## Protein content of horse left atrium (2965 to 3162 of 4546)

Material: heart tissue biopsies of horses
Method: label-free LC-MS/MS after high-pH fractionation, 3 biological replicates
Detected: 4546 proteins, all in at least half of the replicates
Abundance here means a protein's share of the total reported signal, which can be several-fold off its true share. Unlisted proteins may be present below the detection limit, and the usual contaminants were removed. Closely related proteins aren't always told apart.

| rank | gene | accession | name | abundance (ppm) |
| --- | --- | --- | --- | --- |
| 2965 | PCNA | ENSECAP00000010854 | Proliferating cell nuclear antigen | 10 |
| 2966 | MRPL58 | ENSECAP00000011219 | immature colon carcinoma transcript 1 | 10 |
| 2967 | RAB8B | ENSECAP00000009706 | RAB8B, member RAS oncogene family | 10 |
| 2968 | SORT1 | ENSECAP00000013435 | sortilin 1 | 10 |
| 2969 | PI4K2A | ENSECAP00000006522 | phosphatidylinositol 4-kinase type 2 alpha | 10 |
| 2970 | RBM25 | ENSECAP00000011446 | RNA binding motif protein 25 | 10 |
| 2971 | SERPINA5 | ENSECAP00000022352 | serpin peptidase inhibitor, clade A (alpha-1 antiproteinase, antitrypsin), member 5 | 10 |
| 2972 | LTF | ENSECAP00000019516 | Equus caballus lactotransferrin (LTF), mRNA. | 10 |
| 2973 | ATP6AP2 | ENSECAP00000017513 | ATPase, H+ transporting, lysosomal accessory protein 2 | 10 |
| 2974 | STAM2 | ENSECAP00000018998 | signal transducing adaptor molecule (SH3 domain and ITAM motif) 2 | 9.9 |
| 2975 | PBDC1 | ENSECAP00000007889 | polysaccharide biosynthesis domain containing 1 | 9.9 |
| 2976 | EGFLAM | ENSECAP00000012079 | EGF-like, fibronectin type III and laminin G domains | 9.9 |
| 2977 | DDX5 | ENSECAP00000009394 | DEAD (Asp-Glu-Ala-Asp) box helicase 5 | 9.9 |
| 2978 | TEX264 | ENSECAP00000011632 | testis expressed 264 | 9.9 |
| 2979 | DYNLT1 | ENSECAP00000007565 | dynein, light chain, Tctex-type 1 | 9.9 |
| 2980 | RPA2 | ENSECAP00000004230 | replication protein A2, 32kDa | 9.8 |
| 2981 | AP4E1 | ENSECAP00000019851 | adaptor-related protein complex 4, epsilon 1 subunit | 9.8 |
| 2982 | NUP214 | ENSECAP00000020305 | nucleoporin 214kDa | 9.8 |
| 2983 | SMARCC2 | ENSECAP00000018632 | SWI/SNF related, matrix associated, actin dependent regulator of chromatin, subfamily c, member 2 | 9.8 |
| 2984 | DCTN6 | ENSECAP00000019619 | Dynactin subunit 6-like protein | 9.8 |
| 2985 | MBLAC2 | ENSECAP00000022148 | metallo-beta-lactamase domain containing 2 | 9.8 |
| 2986 | DDX58 | ENSECAP00000019669 | DEAD (Asp-Glu-Ala-Asp) box polypeptide 58 | 9.8 |
| 2987 | PTP4A2 | ENSECAP00000004168 | protein tyrosine phosphatase type IVA, member 2 | 9.8 |
| 2988 | ENSECAG00000004098 | ENSECAP00000002742 | Uncharacterized protein | 9.7 |
| 2989 | TDRD3 | ENSECAP00000000532 | tudor domain containing 3 | 9.7 |
| 2990 | SELH | ENSECAP00000015065 | Equus caballus selenoprotein H (SELH), mRNA. | 9.7 |
| 2991 | SEC24A | ENSECAP00000003361 | SEC24 family member A | 9.7 |
| 2992 | CDKN2C | ENSECAP00000003357 | cyclin-dependent kinase inhibitor 2C (p18, inhibits CDK4) | 9.7 |
| 2993 | CDH19 | ENSECAP00000020622 | cadherin 19, type 2 | 9.7 |
| 2994 | C1QC | ENSECAP00000017775 | complement component 1, q subcomponent, C chain | 9.7 |
| 2995 | BABAM1 | ENSECAP00000014740 | Uncharacterized protein | 9.7 |
| 2996 | CHCHD8 | ENSECAP00000019500 | cytochrome c oxidase assembly factor 4 homolog (S. cerevisiae) | 9.7 |
| 2997 | KDELC2 | ENSECAP00000021501 | KDEL (Lys-Asp-Glu-Leu) containing 2 | 9.6 |
| 2998 | EIF3F | ENSECAP00000000911 | eukaryotic translation initiation factor 3, subunit F | 9.6 |
| 2999 | AUP1 | ENSECAP00000011578 | ancient ubiquitous protein 1 | 9.6 |
| 3000 | FLAD1 | ENSECAP00000020238 | flavin adenine dinucleotide synthetase 1 | 9.6 |
| 3001 | ALPK2 | ENSECAP00000010669 | alpha-kinase 2 | 9.6 |
| 3002 | SCARA5 | ENSECAP00000011623 | scavenger receptor class A, member 5 | 9.6 |
| 3003 | NMNAT1 | ENSECAP00000018493 | Nicotinamide mononucleotide adenylyltransferas 1-like protein | 9.6 |
| 3004 | MTO1 | ENSECAP00000017287 | mitochondrial tRNA translation optimization 1 | 9.6 |
| 3005 | UQCC1 | ENSECAP00000009635 | ubiquinol-cytochrome c reductase complex assembly factor 1 | 9.5 |
| 3006 | BIN3 | ENSECAP00000019841 | bridging integrator 3 | 9.5 |
| 3007 | DPP9 | ENSECAP00000022589 | dipeptidyl-peptidase 9 | 9.5 |
| 3008 | UMPS | ENSECAP00000007755 | Uncharacterized protein | 9.5 |
| 3009 | EXOC6B | ENSECAP00000017092 | exocyst complex component 6B | 9.5 |
| 3010 | TBC1D17 | ENSECAP00000001564 | TBC1 domain family, member 17 | 9.5 |
| 3011 | MKRN2 | ENSECAP00000021925 | makorin ring finger protein 2 | 9.5 |
| 3012 | CSRP2 | ENSECAP00000013345 | cysteine and glycine-rich protein 2 | 9.5 |
| 3013 | ANKMY2 | ENSECAP00000011905 | ankyrin repeat and MYND domain containing 2 | 9.4 |
| 3014 | RPS29 | ENSECAP00000009568 | ribosomal protein S29 | 9.4 |
| 3015 | CALCOCO1 | ENSECAP00000021562 | calcium binding and coiled-coil domain 1 | 9.4 |
| 3016 | ANKFY1 | ENSECAP00000019477 | ankyrin repeat and FYVE domain containing 1 | 9.4 |
| 3017 | NUB1 | ENSECAP00000019757 | negative regulator of ubiquitin-like proteins 1 | 9.3 |
| 3018 | NMRAL1 | ENSECAP00000016563 | NmrA-like family domain containing 1 | 9.3 |
| 3019 | ACBD6 | ENSECAP00000011235 | LHX4 antisense RNA 1 | 9.3 |
| 3020 | HIP1R | ENSECAP00000007772 | huntingtin interacting protein 1 related | 9.3 |
| 3021 | DMPK | ENSECAP00000014301 | dystrophia myotonica-protein kinase | 9.3 |
| 3022 | METTL17 | ENSECAP00000011396 | methyltransferase like 17 | 9.3 |
| 3023 | PRMT1 | ENSECAP00000021645 | protein arginine methyltransferase 1 | 9.3 |
| 3024 | NUDT14 | ENSECAP00000014478 | nudix (nucleoside diphosphate linked moiety X)-type motif 14 | 9.3 |
| 3025 | CAMK2A | ENSECAP00000017827 | calcium/calmodulin-dependent protein kinase II alpha | 9.3 |
| 3026 | VPS37B | ENSECAP00000008924 | vacuolar protein sorting 37 homolog B (S. cerevisiae) | 9.3 |
| 3027 | CETN2 | ENSECAP00000000548 | centrin, EF-hand protein, 2 | 9.3 |
| 3028 | PLOD1 | ENSECAP00000020673 | procollagen-lysine, 2-oxoglutarate 5-dioxygenase 1 | 9.2 |
| 3029 | SULF2 | ENSECAP00000012519 | sulfatase 2 | 9.2 |
| 3030 | DNAJB1 | ENSECAP00000017557 | DnaJ (Hsp40) homolog, subfamily B, member 1 | 9.2 |
| 3031 | PPP6R3 | ENSECAP00000013607 | Equus caballus protein phosphatase 6, regulatory subunit 3 (SAPS3), mRNA. | 9.2 |
| 3032 | CAPG | ENSECAP00000012946 | capping protein (actin filament), gelsolin-like | 9.2 |
| 3033 | C9orf64 | ENSECAP00000022637 | chromosome 9 open reading frame 64 | 9.2 |
| 3034 | VWA5A | ENSECAP00000013393 | von Willebrand factor A domain containing 5A | 9.2 |
| 3035 | GPC1 | ENSECAP00000012854 | glypican 1 | 9.2 |
| 3036 | MOCS3 | ENSECAP00000022906 | Adenylyltransferase and sulfurtransferase MOCS3 | 9.2 |
| 3037 | AHCYL1 | ENSECAP00000010429 | adenosylhomocysteinase-like 1 | 9.2 |
| 3038 | AEBP1 | ENSECAP00000017902 | AE binding protein 1 | 9.2 |
| 3039 | SGPL1 | ENSECAP00000014666 | sphingosine-1-phosphate lyase 1 | 9.2 |
| 3040 | GADD45GIP1 | ENSECAP00000002555 | growth arrest and DNA-damage-inducible, gamma interacting protein 1 | 9.1 |
| 3041 | ITGB2 | ENSECAP00000021220 | integrin, beta 2 (complement component 3 receptor 3 and 4 subunit) | 9.1 |
| 3042 | MTFP1 | ENSECAP00000015687 | mitochondrial fission process 1 | 9.1 |
| 3043 | UBE2Z | ENSECAP00000018692 | ubiquitin-conjugating enzyme E2Z | 9.1 |
| 3044 | TMED5 | ENSECAP00000014074 | transmembrane emp24 protein transport domain containing 5 | 9.1 |
| 3045 | PEF1 | ENSECAP00000018778 | penta-EF-hand domain containing 1 | 9.1 |
| 3046 | AGFG1 | ENSECAP00000012789 | ArfGAP with FG repeats 1 | 9 |
| 3047 | TRAPPC6B | ENSECAP00000009672 | trafficking protein particle complex 6B | 9 |
| 3048 | GNL1 | ENSECAP00000022884 | guanine nucleotide binding protein-like 1 | 9 |
| 3049 | NRIP2 | ENSECAP00000015637 | nuclear receptor interacting protein 2 | 9 |
| 3050 | BRK1 | ENSECAP00000015488 | BRICK1, SCAR/WAVE actin-nucleating complex subunit | 9 |
| 3051 | LSM5 | ENSECAP00000015957 | LSM5 homolog, U6 small nuclear RNA associated (S. cerevisiae) | 9 |
| 3052 | PROS1 | ENSECAP00000014541 | protein S (alpha) | 9 |
| 3053 | NCK1 | ENSECAP00000006001 | NCK adaptor protein 1 | 9 |
| 3054 | MYL9 | ENSECAP00000005628 | myosin, light chain 9, regulatory | 9 |
| 3055 | UBE3C | ENSECAP00000022872 | ubiquitin protein ligase E3C | 9 |
| 3056 | ENSECAG00000011652 | ENSECAP00000009457 | Uncharacterized protein | 9 |
| 3057 | ACBD5 | ENSECAP00000011366 | acyl-CoA binding domain containing 5 | 8.9 |
| 3058 | RBM39 | ENSECAP00000011573 | RNA binding motif protein 39 | 8.9 |
| 3059 | PDZD8 | ENSECAP00000020919 | Uncharacterized protein | 8.9 |
| 3060 | PPP1R14A | ENSECAP00000009097 | protein phosphatase 1, regulatory (inhibitor) subunit 14A | 8.9 |
| 3061 | KIAA1217 | ENSECAP00000000033 |  | 8.9 |
| 3062 | PARK2 | ENSECAP00000022819 | parkin RBR E3 ubiquitin protein ligase | 8.9 |
| 3063 | RBBP9 | ENSECAP00000001335 | retinoblastoma binding protein 9 | 8.9 |
| 3064 | DNAJC5 | ENSECAP00000003274 | DnaJ (Hsp40) homolog, subfamily C, member 5 | 8.9 |
| 3065 | DENND5B | ENSECAP00000010861 | DENN/MADD domain containing 5B | 8.9 |
| 3066 | HMGN4 | ENSECAP00000005917 | high mobility group nucleosomal binding domain 4 | 8.8 |
| 3067 | FBXL4 | ENSECAP00000012959 | F-box and leucine-rich repeat protein 4 | 8.8 |
| 3068 | GOLGA2 | ENSECAP00000001286 | Uncharacterized protein | 8.8 |
| 3069 | AS3MT | ENSECAP00000016550 | arsenite methyltransferase | 8.8 |
| 3070 | RPL23 | ENSECAP00000011950 | ribosomal protein L23 | 8.8 |
| 3071 | RBM12 | ENSECAP00000019382 | Equus caballus RNA binding motif protein 12 (RBM12), mRNA. | 8.8 |
| 3072 | PSMG3 | ENSECAP00000014492 | proteasome (prosome, macropain) assembly chaperone 3 | 8.7 |
| 3073 | EXOC5 | ENSECAP00000006620 | exocyst complex component 5 | 8.7 |
| 3074 | DCAF11 | ENSECAP00000020396 | Uncharacterized protein | 8.7 |
| 3075 | CCPG1 | ENSECAP00000014868 | cell cycle progression 1 | 8.7 |
| 3076 | SLC25A19 | ENSECAP00000008460 | solute carrier family 25 (mitochondrial thiamine pyrophosphate carrier), member 19 | 8.7 |
| 3077 | GOLGA5 | ENSECAP00000008491 | golgin A5 | 8.7 |
| 3078 | RUFY3 | ENSECAP00000007490 | RUN and FYVE domain containing 3 | 8.7 |
| 3079 | NBEA | ENSECAP00000007489 | neurobeachin | 8.7 |
| 3080 | STK11 | ENSECAP00000012670 | serine/threonine kinase 11 | 8.7 |
| 3081 | HCLS1 | ENSECAP00000013412 | hematopoietic cell-specific Lyn substrate 1 | 8.7 |
| 3082 | ENSECAG00000010882 | ENSECAP00000008908 | Pyrroline-5-carboxylate reductase | 8.7 |
| 3083 | GUCY1A3 | ENSECAP00000004449 | guanylate cyclase 1, soluble, alpha 3 | 8.7 |
| 3084 | MYOF | ENSECAP00000016470 | Uncharacterized protein | 8.7 |
| 3085 | ZMPSTE24 | ENSECAP00000006015 | zinc metallopeptidase STE24 | 8.7 |
| 3086 | GIT1 | ENSECAP00000007447 | G protein-coupled receptor kinase interacting ArfGAP 1 | 8.7 |
| 3087 | MTR | ENSECAP00000019784 | 5-methyltetrahydrofolate-homocysteine methyltransferase | 8.6 |
| 3088 | ENSECAG00000010117 | ENSECAP00000008026 | Uncharacterized protein | 8.6 |
| 3089 | STARD10 | ENSECAP00000013108 | StAR-related lipid transfer (START) domain containing 10 | 8.6 |
| 3090 | GABARAPL1 | ENSECAP00000012485 | GABA(A) receptor-associated protein like 1 | 8.6 |
| 3091 | VAT1L | ENSECAP00000007896 | vesicle amine transport 1-like | 8.6 |
| 3092 | ANKRD17 | ENSECAP00000005533 | ankyrin repeat domain 17 | 8.6 |
| 3093 | LANCL1 | ENSECAP00000007351 | LanC lantibiotic synthetase component C-like 1 (bacterial) | 8.6 |
| 3094 | CCDC91 | ENSECAP00000012653 | coiled-coil domain containing 91 | 8.6 |
| 3095 | ARMCX3 | ENSECAP00000001152 | Uncharacterized protein | 8.6 |
| 3096 | ICAM2 | ENSECAP00000000292 | intercellular adhesion molecule 2 | 8.6 |
| 3097 | ACP2 | ENSECAP00000011177 | acid phosphatase 2, lysosomal | 8.6 |
| 3098 | TMED8 | ENSECAP00000013552 | transmembrane emp24 protein transport domain containing 8 | 8.5 |
| 3099 | ENSECAG00000018619 | ENSECAP00000016198 | Uncharacterized protein | 8.5 |
| 3100 | PRPF40A | ENSECAP00000007591 | PRP40 pre-mRNA processing factor 40 homolog A (S. cerevisiae) | 8.5 |
| 3101 | WIPI1 | ENSECAP00000004078 | WD repeat domain, phosphoinositide interacting 1 | 8.5 |
| 3102 | SON | ENSECAP00000015914 | Uncharacterized protein | 8.5 |
| 3103 | CNTN1 | ENSECAP00000009677 | contactin 1 | 8.4 |
| 3104 | TBCEL | ENSECAP00000010801 | tubulin folding cofactor E-like | 8.4 |
| 3105 | LRBA | ENSECAP00000022828 | LPS-responsive vesicle trafficking, beach and anchor containing | 8.4 |
| 3106 | SARAF | ENSECAP00000020354 | store-operated calcium entry-associated regulatory factor | 8.4 |
| 3107 | GDE1 | ENSECAP00000008237 | glycerophosphodiester phosphodiesterase 1 | 8.4 |
| 3108 | PPTC7 | ENSECAP00000004768 | PTC7 protein phosphatase homolog (S. cerevisiae) | 8.4 |
| 3109 | PTS | ENSECAP00000013234 | 6-pyruvoyltetrahydropterin synthase | 8.3 |
| 3110 | MAP2 | ENSECAP00000021527 | microtubule-associated protein 2 | 8.3 |
| 3111 | AGPAT5 | ENSECAP00000013708 | 1-acylglycerol-3-phosphate O-acyltransferase 5 | 8.3 |
| 3112 | RWDD1 | ENSECAP00000004909 | RWD domain-containing protein 1-like protein | 8.3 |
| 3113 | HSPA4L | ENSECAP00000008100 | heat shock 70kDa protein 4-like | 8.3 |
| 3114 | CTSA | ENSECAP00000003740 | cathepsin A | 8.3 |
| 3115 | SNRNP40 | ENSECAP00000005383 | small nuclear ribonucleoprotein 40kDa (U5) | 8.3 |
| 3116 | RRAGC | ENSECAP00000017362 | Uncharacterized protein | 8.3 |
| 3117 | HMGN1 | ENSECAP00000016634 | high mobility group nucleosome binding domain 1 | 8.3 |
| 3118 | AGM | ENSECAP00000010802 | Angiomodulin | 8.2 |
| 3119 | NUP54 | ENSECAP00000022583 | nucleoporin 54kDa | 8.2 |
| 3120 | CLCC1 | ENSECAP00000009106 | chloride channel CLIC-like 1 | 8.2 |
| 3121 | CROCC | ENSECAP00000006950 | ciliary rootlet coiled-coil, rootletin | 8.2 |
| 3122 | VPS16 | ENSECAP00000011955 | vacuolar protein sorting 16 homolog (S. cerevisiae) | 8.2 |
| 3123 | SHANK3 | ENSECAP00000009770 |  | 8.2 |
| 3124 | MRPL16 | ENSECAP00000012616 | mitochondrial ribosomal protein L16 | 8.2 |
| 3125 | CCDC50 | ENSECAP00000012569 | coiled-coil domain containing 50 | 8.2 |
| 3126 | CDS2 | ENSECAP00000010255 | CDP-diacylglycerol synthase (phosphatidate cytidylyltransferase) 2 | 8.2 |
| 3127 | UPRT | ENSECAP00000013078 | uracil phosphoribosyltransferase (FUR1) homolog (S. cerevisiae) | 8.1 |
| 3128 | ENSECAG00000023195 | ENSECAP00000020737 | Uncharacterized protein | 8.1 |
| 3129 | CDK4 | ENSECAP00000022611 | cyclin-dependent kinase 4 | 8.1 |
| 3130 | RAP1GDS1 | ENSECAP00000018715 | RAP1, GTP-GDP dissociation stimulator 1 | 8.1 |
| 3131 | COMMD1 | ENSECAP00000014512 | copper metabolism (Murr1) domain containing 1 | 8.1 |
| 3132 | CPSF7 | ENSECAP00000016158 | cleavage and polyadenylation specific factor 7, 59kDa | 8.1 |
| 3133 | AGRN | ENSECAP00000009602 | agrin | 8.1 |
| 3134 | SRSF11 | ENSECAP00000015457 | serine/arginine-rich splicing factor 11 | 8.1 |
| 3135 | TTC19 | ENSECAP00000006350 | tetratricopeptide repeat domain 19 | 8.1 |
| 3136 | CD14 | ENSECAP00000001239 | Equus caballus CD14 molecule (CD14), mRNA. | 8.1 |
| 3137 | C19orf52 | ENSECAP00000003022 | chromosome 19 open reading frame 52 | 8.1 |
| 3138 | CORO6 | ENSECAP00000011717 | coronin 6 | 8.1 |
| 3139 | ENSECAG00000020675 | ENSECAP00000018154 | Uncharacterized protein | 8 |
| 3140 | LYRM9 | ENSECAP00000007719 | Uncharacterized protein | 8 |
| 3141 | PDS5B | ENSECAP00000017592 | PDS5, regulator of cohesion maintenance, homolog B (S. cerevisiae) | 8 |
| 3142 | PAOX | ENSECAP00000000093 | polyamine oxidase (exo-N4-amino) | 8 |
| 3143 | ARHGEF2 | ENSECAP00000012206 | Rho/Rac guanine nucleotide exchange factor (GEF) 2 | 8 |
| 3144 | MIGA2 | ENSECAP00000016070 | family with sequence similarity 73, member B | 8 |
| 3145 | RANBP3 | ENSECAP00000022359 | RAN binding protein 3 | 8 |
| 3146 | AACS | ENSECAP00000013431 | acetoacetyl-CoA synthetase | 8 |
| 3147 | HECTD3 | ENSECAP00000020493 | HECT domain containing E3 ubiquitin protein ligase 3 | 7.9 |
| 3148 | OSBPL2 | ENSECAP00000008516 | oxysterol binding protein-like 2 | 7.9 |
| 3149 | ELP1 | ENSECAP00000012686 | inhibitor of kappa light polypeptide gene enhancer in B-cells, kinase complex-associated protein | 7.9 |
| 3150 | PCK2 | ENSECAP00000011957 | phosphoenolpyruvate carboxykinase 2 (mitochondrial) | 7.9 |
| 3151 | VNN1 | ENSECAP00000019700 | vanin 1 | 7.9 |
| 3152 | TAX1BP1 | ENSECAP00000002953 | Uncharacterized protein | 7.9 |
| 3153 | ZFYVE19 | ENSECAP00000009438 | zinc finger, FYVE domain containing 19 | 7.9 |
| 3154 | PTPRK | ENSECAP00000005913 | protein tyrosine phosphatase, receptor type, K | 7.9 |
| 3155 | HDAC2 | ENSECAP00000011591 | histone deacetylase 2 | 7.9 |
| 3156 | CTSV | ENSECAP00000004288 | Uncharacterized protein | 7.9 |
| 3157 | RETREG1 | ENSECAP00000014475 | family with sequence similarity 134, member B | 7.9 |
| 3158 | RNF214 | ENSECAP00000008334 | ring finger protein 214 | 7.9 |
| 3159 | EPM2A | ENSECAP00000015264 | epilepsy, progressive myoclonus type 2A, Lafora disease (laforin) | 7.9 |
| 3160 | VPS11 | ENSECAP00000005402 | vacuolar protein sorting 11 homolog (S. cerevisiae) | 7.9 |
| 3161 | SNRPG | ENSECAP00000017523 | small nuclear ribonucleoprotein polypeptide G | 7.9 |
| 3162 | LSM1 | ENSECAP00000008399 | LSM1, U6 small nuclear RNA associated | 7.8 |